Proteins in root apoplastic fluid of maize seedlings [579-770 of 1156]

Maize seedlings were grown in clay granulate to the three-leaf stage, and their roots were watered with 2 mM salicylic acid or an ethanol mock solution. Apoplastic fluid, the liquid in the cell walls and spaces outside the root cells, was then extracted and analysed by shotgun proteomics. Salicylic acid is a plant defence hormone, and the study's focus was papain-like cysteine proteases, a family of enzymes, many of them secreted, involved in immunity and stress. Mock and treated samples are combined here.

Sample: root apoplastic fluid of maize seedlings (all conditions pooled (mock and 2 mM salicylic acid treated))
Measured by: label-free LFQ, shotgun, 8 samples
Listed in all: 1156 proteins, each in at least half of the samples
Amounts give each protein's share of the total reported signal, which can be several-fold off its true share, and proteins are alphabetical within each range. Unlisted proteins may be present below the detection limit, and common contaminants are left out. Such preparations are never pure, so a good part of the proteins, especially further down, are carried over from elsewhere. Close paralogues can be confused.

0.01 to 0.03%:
A0A096QRL6, Nana plant2
A0A096SXU4, 60S ribosomal protein L35a-2
A0A1D6DTB7, Pyruvate kinase
A0A1D6DVJ7, Plasma membrane ATPase
A0A1D6DZL3, Adenosylmethionine aminotransferase1
A0A1D6EU26, 3-dehydroquinate synthase chloroplastic
A0A1D6F8M8, Coatomer subunit gamma
A0A1D6G3W8, UDP-D-apiose/UDP-D-xylose synthase 2
A0A1D6GAZ6, Glycerophosphodiester phosphodiesterase GDPD5
A0A1D6GCA5, Peptidase M28 family protein
A0A1D6GJN3, Phospholipase A2-alpha
A0A1D6GVM3, Delta-aminolevulinic acid dehydratase
A0A1D6H9J3, Acetyl-coenzyme A synthetase
A0A1D6HGQ8, Target of Myb protein 1
A0A1D6HIW1, Enhancer of mRNA-decapping protein 4
A0A1D6HWM8, Protein transport protein SEC13 homolog B
A0A1D6HXL4, Spermidine synthase 2
A0A1D6I5Q7, Aspartate aminotransferase
A0A1D6IP54, 26S proteasome regulatory subunit 4 homolog A
A0A1D6JQB0, Omega-amidase chloroplastic
A0A1D6K835, Branched-chain-amino-acid aminotransferase
A0A1D6KS87, Alpha-galactosidase
A0A1D6KV27, Acylamino-acid-releasing enzyme
A0A1D6KWP0, DEK domain-containing chromatin associated protein
A0A1D6L3U6, Aluminum induced protein with YGL and LRDR motifs
A0A1D6LS36, Peroxidase
A0A1D6M6F7, Putative aminotransferase class III superfamily protein
A0A1D6MB74, Putative aldehyde dehydrogenase MIS1
A0A1D6MDL2, 40S ribosomal protein S12
A0A1D6MVE7, Methyl binding domain105
A0A1D6MWM9, Heparanase-like protein 1
A0A1D6MY33, Glutathione transferase18
A0A1D6MY60, Coatomer subunit delta
A0A1D6N4Q7, Ribonuclease 2
A0A1D6N7A4, Acyl-coenzyme A oxidase
A0A1D6NV39, ACS-like protein
A0A1D6NV83, Proteasome subunit beta type
A0A1D6P1B7, Beta-glucosidase 11
A0A1D6P2Q4, Transducin/WD40 repeat-like superfamily protein
A0A1D6P2U5, 3-hydroxyisobutyryl-CoA hydrolase-like protein 3 mitochondrial
A0A1D6PJ23, Omega-amidase chloroplastic
ATPB, ATP synthase subunit beta, mitochondrial
B4F817, Dehydroascorbate reductase
B4F9P0, Glycosyltransferase
B4FAV4, Argininosuccinate lyase
B4FEE7, 40S ribosomal protein S26
B4FHJ2, Xylose isomerase
B4FPB2, Lipoxygenase6
B4FPP1, Thioredoxin family Trp26
B4FQC6, Glucose-6-phosphate isomerase
B4FRC8, FAD/NAD(P)-binding oxidoreductase
B4FUR6, Glycine cleavage system H protein
B4FW31, Orphans transcription factor
B4FYW7, Nudix hydrolase 14 chloroplastic
B4G0R1, Nucleoside diphosphate kinase
B4G0S0, Putative ADP-ribosylation factor GTPase-activating protein AGD11
B4G124, 26S protease regulatory subunit 8
B6SGX0, 60S ribosomal protein L36
B6SHM7, 40S ribosomal protein S7
B6SHZ1, 40S ribosomal protein S5
B6SII7, 40S ribosomal protein S15
B6SIS5, Ribosomal protein
B6SJU8, Ribosomal protein L15
B6SN61, Grx_C2.1-glutaredoxin subgroup I
B6SNQ7, 40S ribosomal protein S16
B6STA5, Glycine-rich RNA-binding protein 2
B6SU17, Phosphoglycerate mutase-like protein
B6T0A9, Beta-fructofuranosidase 1
B6T4R7, Serine/threonine-protein phosphatase
B6T9Q7, diaminopimelate decarboxylase
B6T9S6, Retrotransposon protein SINE subclass
B6TDF2, Riboflavin synthase alpha chain
B6TDF8, Glyceraldehyde-3-phosphate dehydrogenase
B6TPG2, 60S ribosomal protein L26-1
B6TQW0, Carboxypeptidase
B6TXX0, Ribose-phosphate pyrophosphokinase 4
B6UCV5, Shikimate biosynthesis protein aroDE
B6UG51, Cytochrome b5
B6UGU1, 60S ribosomal protein L34-3
B7ZWY9, Citrate synthase
B7ZY93, Thioredoxin reductase
B8A390, Vacuolar-type H+-pyrophosphatase5
BX7, TRIBOA-glucoside O-methyltransferase BX7
C0HII8, Bowman-Birk type trypsin inhibitor
C0P4D6, 26S proteasome non-ATPase regulatory subunit 12 homolog B
C0P5E7, Leukotriene A-4 hydrolase-like protein
C0PBY7, Nucleoside diphosphate kinase
C0PC61, Aldolase-type TIM barrel family protein
C0PFX0, Glucose-6-phosphate 1-dehydrogenase
C0PGM6, 26S protease regulatory subunit S10B homolog B
C0PI43, Soluble epoxide hydrolase
C4J5B2, Oxysterol-binding protein-related protein 3B
C4JBF5, 60S ribosomal protein L9-1
CAT3, Catalase isozyme 3
CGTb, Glycosyltransferase
CHIA, Endochitinase A
CM1, Chorismate mutase 1, chloroplastic
H4/H4C7, Histone H4.3
IN2-1, Protein IN2-1
K7TSQ4, Carboxypeptidase
K7TWH5, Putative aminotransferase class III superfamily protein
K7TXJ5, Dirigent protein
K7U6T4, Putative alpha-L-arabinofuranosidase family protein
K7VI04, Glutamate--cysteine ligase chloroplastic
K7VQG5, Phospholipase D
K7WFR7, Putative inactive receptor kinase
LIP, Malate synthase, glyoxysomal
LOC100191408, Heat shock 70 kDa protein, mitochondrial
LOC100192522, Chitinase 1
LOC100192878, 60S ribosomal protein L18
LOC100194386, Shikimate O-hydroxycinnamoyltransferase
LOC100272932, Germin-like protein subfamily T member 1
LOC100273121, Carboxypeptidase
LOC100275716, Uncharacterized protein
LOC100277743, Triacylglycerol lipase-like 1
LOC100279833, OSJNBb0026E15.9-like protein
LOC100280377, LysM domain-containing GPI-anchored protein 2
LOC100280390, Glutathione S-transferase family protein
LOC100280585, Guanine nucleotide-binding protein beta subunit-like protein
LOC100280979, Major pollen allergen Car b 1 isoforms 1A and 1B
LOC100281284, Anthocyanidin 3-O-glucosyltransferase
LOC100281436, Eukaryotic aspartyl protease family protein
LOC100282076, Lichenase-2
LOC100282318, NADPH:quinone oxidoreductase
LOC100282692, Tropinone reductase
LOC100282948, ATP-citrate synthase
LOC100282970, Putative alcohol dehydrogenase superfamily protein
LOC100283280, Enolase
LOC100283365, HXXXD-type acyl-transferase family protein
LOC100283449, Beta alanine synthase1
LOC100283920, 3-hydroxyisobutyryl-CoA hydrolase-like protein 5
LOC100284217, Gibberellin receptor GID1L2
LOC100284805, 10-deacetylbaccatin III 10-O-acetyltransferase
LOC100284806, DNA-damage-repair/toleration protein DRT102
LOC100284926, Cysteine protease 1
LOC100381910, Cytochrome B5 isoform D
LOC100384793, Alanine aminotransferase9
LOC101027095, NADPH:quinone oxidoreductase
LOC103629299, Peptidyl-prolyl cis-trans isomerase
LOC103633557, Peroxidase
LOC103644166, Bifunctional inhibitor/lipid-transfer protein/seed storage 2S albumin superfamily protein
LOC103646994, Dirigent protein
LOC103647733, O-Glycosyl hydrolase family 17 protein
LOC103648195, NAD(P)-binding Rossmann-fold superfamily protein
LOC103653580, Peptidyl-prolyl cis-trans isomerase
LOC103654365, Dirigent protein
LOC103654897, Early nodulin-like protein 9
LOC541836, Glutathione S-transferase
LOC542177, Pyruvate kinase
LOC542352, Pathogenesis related protein4
LOC542630, Glutathione S-transferase F13
P19656, Non-specific lipid-transfer protein
P29038, L-lactate dehydrogenase
P80617, Unknown protein from spot 207 of 2D-PAGE of etiolated coleoptile
PIP1-2/PIP1-3/PIP1-1, Aquaporin PIP1-2
PIP2-5, Aquaporin PIP2-5
Q5EUE0, Protein disulfide-isomerase
RPP3A, Large ribosomal subunit protein P3
RPS11, Small ribosomal subunit protein uS17
SIR, Sulfite reductase [ferredoxin], chloroplastic
UPTG, Probable UDP-arabinopyranose mutase 1
ZEAMMB73_Zm00001d002042, Peroxidase
ZEAMMB73_Zm00001d009936, Basic endochitinase A
ZEAMMB73_Zm00001d013097, O-Glycosyl hydrolase family 17 protein
ZEAMMB73_Zm00001d013099, Putative carboxylesterase 15
ZEAMMB73_Zm00001d014366, L-ascorbate oxidase
ZEAMMB73_Zm00001d014530, Phenolic glucoside malonyltransferase 1
ZEAMMB73_Zm00001d017639, Chitinase 1
ZEAMMB73_Zm00001d020309, Enolase 1 chloroplastic
ZEAMMB73_Zm00001d021050, Ribulose-phosphate 3-epimerase
ZEAMMB73_Zm00001d023516, Salt stress-induced protein
ZEAMMB73_Zm00001d025943, Acid beta-fructofuranosidase 3 vacuolar
ZEAMMB73_Zm00001d027966, Protein CutA chloroplastic
ZEAMMB73_Zm00001d028331, Glucan endo-13-beta-glucosidase 7
ZEAMMB73_Zm00001d029708, Glutathione S-transferase GST 30
ZEAMMB73_Zm00001d030698, Uncharacterized protein
ZEAMMB73_Zm00001d033596, Proteasome subunit beta type
ZEAMMB73_Zm00001d034739, Fumarylacetoacetate (FAA) hydrolase family
ZEAMMB73_Zm00001d035756, Leucine-rich repeat (LRR) family protein
ZEAMMB73_Zm00001d036366, Basic endochitinase B
ZEAMMB73_Zm00001d036951, Glutathione transferase19
ZEAMMB73_Zm00001d037656, Xylanase inhibitor protein 1
ZEAMMB73_Zm00001d038652, Thioredoxin
ZEAMMB73_Zm00001d040084, Fructose-bisphosphate aldolase
ZEAMMB73_Zm00001d042382, Metal-dependent protein hydrolase
ZEAMMB73_Zm00001d044683, Chalcone-flavonone isomerase family protein
ZEAMMB73_Zm00001d046706, Dihydroflavonol-4-reductase
ZEAMMB73_Zm00001d047738, Protein PMR5
ZEAMMB73_Zm00001d047845, Putative O-Glycosyl hydrolase superfamily protein
ZEAMMB73_Zm00001d049187, 6-phosphogluconate dehydrogenase, decarboxylating
ZEAMMB73_Zm00001d049683, Putative L-gulonolactone oxidase 6
ZEAMMB73_Zm00001d049789, Auxin-responsive family protein